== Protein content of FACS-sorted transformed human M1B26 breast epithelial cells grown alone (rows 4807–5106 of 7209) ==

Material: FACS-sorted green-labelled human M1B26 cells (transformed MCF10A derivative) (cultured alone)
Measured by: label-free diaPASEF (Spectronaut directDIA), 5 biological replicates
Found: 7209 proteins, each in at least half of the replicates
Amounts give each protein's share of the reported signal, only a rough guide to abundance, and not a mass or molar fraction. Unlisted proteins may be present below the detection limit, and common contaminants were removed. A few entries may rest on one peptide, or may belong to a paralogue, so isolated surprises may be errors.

Natural cytotoxicity triggering receptor 3 ligand 1 (NCR3LG1): 15 ppm; Inositol polyphosphate 5-phosphatase K (INPP5K): 15 ppm; Cyclin-dependent kinase 18 (CDK18): 15 ppm; Deoxyribonuclease-2-alpha (DNASE2): 15 ppm; Peroxisomal biogenesis factor 3 (PEX3): 15 ppm; CCR4-NOT transcription complex subunit 4 (CNOT4): 15 ppm; Histone-lysine N-methyltransferase EZH2 (EZH2): 15 ppm; Sodium bicarbonate cotransporter 3 (SLC4A7): 15 ppm; PAN2-PAN3 deadenylation complex catalytic subunit PAN2 (PAN2): 15 ppm; ATPase MORC2 (MORC2): 15 ppm; Glutaminyl-peptide cyclotransferase-like protein (QPCTL): 15 ppm; Mitochondrial mRNA pseudouridine synthase RPUSD3 (RPUSD3): 15 ppm; SEC14-like protein 1 (SEC14L1): 15 ppm; M-phase inducer phosphatase 3 (CDC25C): 15 ppm; Transmembrane protein 245 (TMEM245): 15 ppm.
Serine-protein kinase ATM (ATM): 15 ppm; Protein-L-histidine N-pros-methyltransferase (METTL9): 15 ppm; Homeobox protein Hox-C8 (HOXC8): 15 ppm; AP-1 complex subunit sigma-3 (AP1S3): 15 ppm; DNA/RNA-binding protein KIN17 (KIN): 15 ppm; Suppressor of tumorigenicity 7 protein (ST7): 15 ppm; Serine/threonine-protein kinase SMG1 (SMG1): 15 ppm; Mitochondrial pyruvate carrier 1 (MPC1): 15 ppm; Ran-binding protein 10 (RANBP10): 15 ppm; Septin-6 (SEPTIN6): 15 ppm; Corepressor interacting with RBPJ 1 (CIR1): 15 ppm; Transforming growth factor-beta-induced protein ig-h3 (TGFBI): 15 ppm; Rho GTPase-activating protein 45 (ARHGAP45): 15 ppm; Pseudouridylate synthase RPUSD4, mitochondrial (RPUSD4): 15 ppm; Transmembrane protein 41A (TMEM41A): 15 ppm.
Ribonucleoprotein PTB-binding 2 (RAVER2): 15 ppm; Forkhead box protein O3 (FOXO3): 15 ppm; Transport and Golgi organization protein 6 homolog (TANGO6): 15 ppm; rRNA N(6)-adenosine-methyltransferase METTL5 (METTL5): 15 ppm; Leucine-rich repeat-containing protein 41 (LRRC41): 15 ppm; Protein max (MAX): 15 ppm; Protein HIRA (HIRA): 15 ppm; CDGSH iron-sulfur domain-containing protein 3, mitochondrial (CISD3): 15 ppm; Serine/arginine-rich splicing factor 4 (SRSF4): 15 ppm; Triple functional domain protein (TRIO): 15 ppm; Selenide, water dikinase 2 (SEPHS2): 15 ppm; Protein O-glucosyltransferase 2 (POGLUT2): 15 ppm; Ankyrin repeat and MYND domain-containing protein 2 (ANKMY2): 15 ppm; Dual specificity protein kinase CLK1 (CLK1): 15 ppm; WD repeat-containing protein 37 (WDR37): 15 ppm.
RanBP-type and C3HC4-type zinc finger-containing protein 1 (RBCK1): 15 ppm; Plakophilin-4 (PKP4): 15 ppm; Charged multivesicular body protein 4c (CHMP4C): 15 ppm; Transmembrane protein 135 (TMEM135): 15 ppm; Kelch repeat and BTB domain-containing protein 4 (KBTBD4): 15 ppm; Cytosolic iron-sulfur assembly component 2A (CIAO2A): 15 ppm; Agrin (AGRN): 15 ppm; Serine/threonine-protein phosphatase 2B catalytic subunit gamma isoform (PPP3CC): 15 ppm; Transmembrane 7 superfamily member 3 (TM7SF3): 15 ppm; Calcium uptake protein 1, mitochondrial (MICU1): 15 ppm; Inhibitor of Bruton tyrosine kinase (IBTK): 15 ppm; Integrin beta-2 (ITGB2): 15 ppm; Protein FAM89A (FAM89A): 15 ppm; Protein FAM83A (FAM83A): 15 ppm; Signal recognition particle 19 kDa protein (SRP19): 15 ppm.
Branched-chain alpha-ketoacid dehydrogenase kinase (BCKDK): 15 ppm; Ubiquitin carboxyl-terminal hydrolase 13 (USP13): 15 ppm; Growth factor receptor-bound protein 7 (GRB7): 15 ppm; Copine-8 (CPNE8): 15 ppm; Plexin-A1 (PLXNA1): 15 ppm; Histone acetyltransferase KAT7 (KAT7): 15 ppm; Gamma-interferon-inducible lysosomal thiol reductase (IFI30): 15 ppm; DGAT1/2-independent enzyme synthesizing storage lipids (TMEM68): 15 ppm; Integrin beta-5 (ITGB5): 15 ppm; Histone acetyltransferase KAT2A (KAT2A): 15 ppm; Rho-related GTP-binding protein RhoD (RHOD): 15 ppm; ADP-ribosylation factor-binding protein GGA3 (GGA3): 15 ppm; Leukocyte receptor cluster member 9 (LENG9): 15 ppm; CCR4-NOT transcription complex subunit 7 (CNOT7): 15 ppm; Evolutionarily conserved signaling intermediate in Toll pathway, mitochondrial (ECSIT): 15 ppm.
Bcl2-associated agonist of cell death (BAD): 15 ppm; Ferredoxin-2, mitochondrial (FDX2): 15 ppm; EEF1AKMT4-ECE2 readthrough transcript protein (EEF1AKMT4-ECE2): 15 ppm; Cadherin-2 (CDH2): 15 ppm; Protein eva-1 homolog A (EVA1A): 15 ppm; LIX1-like protein (LIX1L): 15 ppm; Surfeit locus protein 1 (SURF1): 15 ppm; Target of rapamycin complex 2 subunit MAPKAP1 (MAPKAP1): 15 ppm; Vesicle transport protein SFT2C (SFT2D3): 15 ppm; 18S rRNA aminocarboxypropyltransferase (TSR3): 15 ppm; Transmembrane protein 161A (TMEM161A): 15 ppm; ELAV-like protein 2 (ELAVL2): 15 ppm; Endoribonuclease LACTB2 (LACTB2): 14 ppm; Transcription initiation factor IIA subunit 1 (GTF2A1): 14 ppm; Transcription factor MafF (MAFF): 14 ppm.
RNA ligase 1 (RLIG1): 14 ppm; Intraflagellar transport protein 25 homolog (IFT25): 14 ppm; Mis18-binding protein 1 (MIS18BP1): 14 ppm; Unconventional myosin-Va (MYO5A): 14 ppm; F-box only protein 28 (FBXO28): 14 ppm; Sterol O-acyltransferase 1 (SOAT1): 14 ppm; eIF-2-alpha kinase GCN2 (EIF2AK4): 14 ppm; F-box only protein 4 (FBXO4): 14 ppm; tRNA-splicing endonuclease subunit Sen34 (TSEN34): 14 ppm; Phosphatidylinositol 4,5-bisphosphate 3-kinase catalytic subunit alpha isoform (PIK3CA): 14 ppm; 5-oxoprolinase (OPLAH): 14 ppm; E3 ubiquitin-protein ligase RNF25 (RNF25): 14 ppm; Haloacid dehalogenase-like hydrolase domain-containing protein 3 (HDHD3): 14 ppm; Fatty-acid amide hydrolase 1 (FAAH): 14 ppm; Transmembrane protein 101 (TMEM101): 14 ppm.
E3 ubiquitin-protein ligase TRIM21 (TRIM21): 14 ppm; Cyclic AMP-responsive element-binding protein 1 (CREB1): 14 ppm; SPATS2-like protein (SPATS2L): 14 ppm; Abasic site processing protein HMCES (HMCES): 14 ppm; Phospholipid scramblase 1 (PLSCR1): 14 ppm; Non-structural maintenance of chromosomes element 3 homolog (NSMCE3): 14 ppm; RING-type E3 ubiquitin-protein ligase PPIL2 (PPIL2): 14 ppm; Small nuclear ribonucleoprotein-associated protein N (SNRPN): 14 ppm; Sortilin (SORT1): 14 ppm; Leucine-rich repeat-containing protein 14 (LRRC14): 14 ppm; Nectin-2 (NECTIN2): 14 ppm; Mitochondrial protein C2orf69 (C2orf69): 14 ppm; Histone deacetylase 7 (HDAC7): 14 ppm; Lysine-specific demethylase 2A (KDM2A): 14 ppm; Guanine nucleotide-binding protein subunit beta-like protein 1 (GNB1L): 14 ppm.
Glycosyltransferase 8 domain-containing protein 1 (GLT8D1): 14 ppm; CDK-activating kinase assembly factor MAT1 (MNAT1): 14 ppm; BLOC-1-related complex subunit 5 (BORCS5): 14 ppm; Alanine aminotransferase 2 (GPT2): 14 ppm; Zinc finger MYM-type protein 2 (ZMYM2): 14 ppm; tRNA-splicing endonuclease subunit Sen54 (TSEN54): 14 ppm; Mesoderm induction early response protein 1 (MIER1): 14 ppm; tRNA wybutosine-synthesizing protein 5 (TYW5): 14 ppm; E3 ubiquitin-protein ligase RNF167 (RNF167): 14 ppm; Ribonuclease P protein subunit p14 (RPP14): 14 ppm; Ubiquitin-conjugating enzyme E2 G1 (UBE2G1): 14 ppm; Sodium-dependent phosphate transporter 2 (SLC20A2): 14 ppm; Telomeric repeat-binding factor 2 (TERF2): 14 ppm; Smad nuclear-interacting protein 1 (SNIP1): 14 ppm; Tyrosine-protein phosphatase non-receptor type 9 (PTPN9): 14 ppm.
Vacuolar protein sorting-associated protein 37A (VPS37A): 14 ppm; SAGA-associated factor 29 (SGF29): 14 ppm; Cytochrome c oxidase assembly protein COX16 homolog, mitochondrial (COX16): 14 ppm; Selenoprotein S (SELENOS): 14 ppm; Splicing factor ESS-2 homolog (ESS2): 14 ppm; Glutathione-specific gamma-glutamylcyclotransferase 2 (CHAC2): 14 ppm; Cytosolic iron-sulfur assembly component 3 (CIAO3): 14 ppm; Ras-related protein Rab-7b (RAB7B): 14 ppm; Cysteine protease ATG4B (ATG4B): 14 ppm; Probable RNA-binding protein EIF1AD (EIF1AD): 14 ppm; TGF-beta-activated kinase 1 and MAP3K7-binding protein 2 (TAB2): 14 ppm; Centrosomal protein of 41 kDa (CEP41): 14 ppm; G-protein coupled receptor family C group 5 member C (GPRC5C): 14 ppm; Gastrotropin (FABP6): 14 ppm; TRIO and F-actin-binding protein (TRIOBP): 14 ppm.
Oxysterol-binding protein-related protein 11 (OSBPL11): 14 ppm; S-adenosyl-L-methionine-dependent tRNA 4-demethylwyosine synthase TYW1 (TYW1): 14 ppm; Wolframin (WFS1): 14 ppm; Death domain-containing protein CRADD (CRADD): 14 ppm; Volume-regulated anion channel subunit LRRC8E (LRRC8E): 14 ppm; MOB kinase activator 2 (MOB2): 14 ppm; Lactadherin (MFGE8): 14 ppm; PX domain-containing protein kinase-like protein (PXK): 14 ppm; DDB1- and CUL4-associated factor 10 (DCAF10): 14 ppm; Target of rapamycin complex subunit LST8 (MLST8): 14 ppm; Zinc finger protein 800 (ZNF800): 14 ppm; Unconventional myosin-XIX (MYO19): 14 ppm; Intron Large complex component GCFC2 (GCFC2): 14 ppm; F-box only protein 17 (FBXO17): 14 ppm; Ubiquitin carboxyl-terminal hydrolase 22 (USP22): 14 ppm.
DnaJ homolog subfamily B member 14 (DNAJB14): 14 ppm; 2'-5'-oligoadenylate synthase 1 (OAS1): 14 ppm; E3 SUMO-protein ligase PIAS3 (PIAS3): 14 ppm; Bone morphogenetic protein receptor type-1B (BMPR1B/BMPR1A): 14 ppm; tRNA-splicing endonuclease subunit Sen2 (TSEN2): 14 ppm; Zinc finger TRAF-type-containing protein 1 (ZFTRAF1): 14 ppm; 26S proteasome non-ATPase regulatory subunit 10 (PSMD10): 14 ppm; Cytochrome P450 4B1 (CYP4B1): 14 ppm; Thrombomodulin (THBD): 14 ppm; MAP7 domain-containing protein 3 (MAP7D3): 14 ppm; Guanine nucleotide-binding protein subunit alpha-12 (GNA12): 14 ppm; Protein IMPACT (IMPACT): 14 ppm; Nucleoside diphosphate kinase 6 (NME6): 14 ppm; Putative heat shock protein HSP 90-alpha A4 (HSP90AA4P): 14 ppm; GDP-fucose protein O-fucosyltransferase 1 (POFUT1): 14 ppm.
GTP-binding protein 8 (GTPBP8): 14 ppm; Gamma-aminobutyric acid receptor-associated protein (GABARAP): 14 ppm; Serine/threonine-protein phosphatase 2A regulatory subunit B'' subunit gamma (PPP2R3C): 14 ppm; Transmembrane protein 62 (TMEM62): 14 ppm; Fibroblast growth factor-binding protein 1 (FGFBP1): 14 ppm; tRNA-specific adenosine deaminase 2 (ADAT2): 14 ppm; Lysine-specific demethylase PHF2 (PHF2): 14 ppm; Phosphorylase b kinase regulatory subunit alpha, liver isoform (PHKA2): 14 ppm; Serine/threonine-protein kinase tousled-like 2 (TLK2): 14 ppm; Acyl-coenzyme A diphosphatase FITM2 (FITM2): 14 ppm; Rho guanine nucleotide exchange factor 18 (ARHGEF18): 14 ppm; Golgi apparatus membrane protein TVP23 homolog C (TVP23C/TVP23B): 14 ppm; Dual specificity protein kinase CLK4 (CLK4): 14 ppm; Cytoplasmic tRNA 2-thiolation protein 1 (CTU1): 14 ppm; Beta-1,4-glucuronyltransferase 1 (B4GAT1): 14 ppm.
E3 SUMO-protein ligase NSE2 (NSMCE2): 14 ppm; V-type proton ATPase subunit F (ATP6V1F): 14 ppm; Tumor necrosis factor receptor superfamily member 3 (LTBR): 14 ppm; Pre-mRNA-splicing factor ISY1 homolog (ISY1): 14 ppm; Serine/threonine-protein phosphatase 6 regulatory ankyrin repeat subunit C (ANKRD52): 14 ppm; Methanethiol oxidase (SELENBP1): 14 ppm; Sushi domain-containing protein 2 (SUSD2): 14 ppm; Nuclear exosome regulator NRDE2 (NRDE2): 14 ppm; Mitochondrial amidoxime-reducing component 1 (MTARC1): 14 ppm; Charged multivesicular body protein 7 (CHMP7): 14 ppm; Protein FAM168A (FAM168A): 14 ppm; Interferon-stimulated 20 kDa exonuclease-like 2 (ISG20L2): 14 ppm; Myomegalin (PDE4DIP): 14 ppm; Tyrosine-protein kinase Fer (FER): 14 ppm; WD repeat domain phosphoinositide-interacting protein 3 (WDR45B): 14 ppm.
Calcium/calmodulin-dependent protein kinase type 1D (CAMK1D): 14 ppm; MIT domain-containing protein 1 (MITD1): 14 ppm; Disks large-associated protein 5 (DLGAP5): 14 ppm; Ankyrin repeat domain-containing protein 27 (ANKRD27): 14 ppm; FUN14 domain-containing protein 1 (FUNDC1): 14 ppm; Inner centromere protein (INCENP): 14 ppm; Ankyrin repeat and SAM domain-containing protein 1A (ANKS1A): 14 ppm; Tudor domain-containing protein 7 (TDRD7): 14 ppm; Iron-sulfur cluster co-chaperone protein HscB (HSCB): 13 ppm; Oxysterol-binding protein-related protein 6 (OSBPL6): 13 ppm; Epsin-1 (EPN1): 13 ppm; Phosphatidylinositol 4,5-bisphosphate 3-kinase catalytic subunit beta isoform (PIK3CB): 13 ppm; DnaJ homolog subfamily C member 15 (DNAJC15): 13 ppm; Protein YIF1A (YIF1A): 13 ppm; Nucleolar and spindle-associated protein 1 (NUSAP1): 13 ppm.
UBX domain-containing protein 8 (UBXN8): 13 ppm; Alpha-1,2-mannosyltransferase ALG9 (ALG9): 13 ppm; Glutamate-rich protein 1 (ERICH1): 13 ppm; Ankyrin repeat domain-containing protein 50 (ANKRD50): 13 ppm; Rab GTPase-activating protein 1-like (RABGAP1L): 13 ppm; Protein yippee-like 5 (YPEL5): 13 ppm; Retinoic acid receptor RXR-beta (RXRB): 13 ppm; Cytochrome c oxidase copper chaperone (COX17): 13 ppm; Occludin (OCLN): 13 ppm; Folylpolyglutamate synthase, mitochondrial (FPGS): 13 ppm; Tripartite motif-containing protein 14 (TRIM14): 13 ppm; MAU2 chromatid cohesion factor homolog (MAU2): 13 ppm; SWI/SNF-related matrix-associated actin-dependent regulator of chromatin subfamily D member 1 (SMARCD1): 13 ppm; Transcriptional adapter 1 (TADA1): 13 ppm; AP-4 complex subunit epsilon-1 (AP4E1): 13 ppm.
Programmed cell death protein 6 (PDCD6): 13 ppm; Tyrosyl-DNA phosphodiesterase 1 (TDP1): 13 ppm; GPI ethanolamine phosphate transferase 3, catalytic subunit (PIGO): 13 ppm; Phosphatidate phosphatase LPIN3 (LPIN3): 13 ppm; Receptor-interacting serine/threonine-protein kinase 1 (RIPK1): 13 ppm; Pleckstrin homology-like domain family B member 1 (PHLDB1): 13 ppm; Palmitoyltransferase ZDHHC21 (ZDHHC21): 13 ppm; NAD-dependent protein deacetylase sirtuin-1 (SIRT1): 13 ppm; NAD-dependent protein deacylase sirtuin-5, mitochondrial (SIRT5): 13 ppm; COMM domain-containing protein 7 (COMMD7): 13 ppm; Integrator complex subunit 5 (INTS5): 13 ppm; Nectin-1 (NECTIN1): 13 ppm; Programmed cell death protein 2-like (PDCD2L): 13 ppm; Acyl-coenzyme A thioesterase 8 (ACOT8): 13 ppm; FUN14 domain-containing protein 2 (FUNDC2): 13 ppm.
TAF6-like RNA polymerase II p300/CBP-associated factor-associated factor 65 kDa subunit 6L (TAF6L): 13 ppm; Maspardin (SPG21): 13 ppm; Mitochondrial import receptor subunit TOM22 homolog (TOMM22): 13 ppm; Laminin subunit alpha-5 (LAMA5): 13 ppm; Procathepsin L (CTSL): 13 ppm; Serine/threonine-protein phosphatase 2A 55 kDa regulatory subunit B delta isoform (PPP2R2D): 13 ppm; UV radiation resistance-associated gene protein (UVRAG): 13 ppm; Prostasin (PRSS8): 13 ppm; All trans-polyprenyl-diphosphate synthase PDSS2 (PDSS2): 13 ppm; Carboxy-terminal domain RNA polymerase II polypeptide A small phosphatase 1 (CTDSP1): 13 ppm; Transcription factor Sp3 (SP3): 13 ppm; Serine/threonine-protein kinase TAO2 (TAOK2): 13 ppm; PDZ domain-containing protein 11 (PDZD11): 13 ppm; Terminal nucleotidyltransferase 4B (TENT4B): 13 ppm; Cyclin-dependent kinase 16 (CDK16): 13 ppm.
NAD-dependent protein deacylase sirtuin-6 (SIRT6): 13 ppm; FERM domain-containing protein 8 (FRMD8): 13 ppm; Adenylyltransferase and sulfurtransferase MOCS3 (MOCS3): 13 ppm; Polyprenol dehydrogenase (DHRSX): 13 ppm; Transcription initiation factor TFIID subunit 7 (TAF7): 13 ppm; Mitochondrial import receptor subunit TOM40B (TOMM40L): 13 ppm; 2-oxoglutarate and iron-dependent oxygenase domain-containing protein 3 (OGFOD3): 13 ppm; Misshapen-like kinase 1 (MINK1): 13 ppm; Metallothionein-1L (MT1L): 13 ppm; E3 ubiquitin-protein ligase TRIM4 (TRIM4): 13 ppm; Ubiquitin carboxyl-terminal hydrolase 28 (USP28): 13 ppm; Protein argonaute-3 (AGO3): 13 ppm; 6-phosphofructo-2-kinase/fructose-2,6-bisphosphatase 4 (PFKFB4): 13 ppm; Phagosome assembly factor 1 (PHAF1): 13 ppm; SPRY domain-containing protein 7 (SPRYD7): 13 ppm.
Coiled-coil domain-containing protein 91 (CCDC91): 13 ppm; Tetratricopeptide repeat protein 9C (TTC9C): 13 ppm; Sex comb on midleg-like protein 2 (SCML2): 13 ppm; Splicing factor, arginine/serine-rich 19 (SCAF1): 13 ppm; Headcase protein homolog (HECA): 13 ppm; Valine--tRNA ligase, mitochondrial (VARS2): 13 ppm; Dedicator of cytokinesis protein 6 (DOCK6): 13 ppm; BCAS3 microtubule associated cell migration factor (BCAS3): 13 ppm; Syntaxin-16 (STX16): 13 ppm; YEATS domain-containing protein 4 (YEATS4): 13 ppm; Diphthine--ammonia ligase (DPH6): 13 ppm; ATPase family AAA domain-containing protein 2 (ATAD2): 13 ppm; Ubiquitin-conjugating enzyme E2 R1 (CDC34): 13 ppm; Pituitary homeobox 1 (PITX1): 13 ppm; Lysophosphatidylserine lipase ABHD12 (ABHD12): 13 ppm.